PF0963 (Cell division control protein 48, AAA family), Pyrococcus furiosus [AAL81087.1]

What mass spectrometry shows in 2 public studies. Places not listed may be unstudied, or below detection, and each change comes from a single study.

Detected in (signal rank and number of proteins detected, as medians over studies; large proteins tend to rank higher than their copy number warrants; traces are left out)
* cultured cells — rank 260 of 780 (2 studies, 180 to 330)

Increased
* severe heat shock (1 h) vs control [Pyrococcus furiosus DSM 3638 cells]: 1.9x (n=2)
* severe heat shock (2 h) vs control [Pyrococcus furiosus DSM 3638 cells]: 2x (n=2)
* severe heat shock (3 h) vs control [Pyrococcus furiosus DSM 3638 cells]: 2.2x (n=2)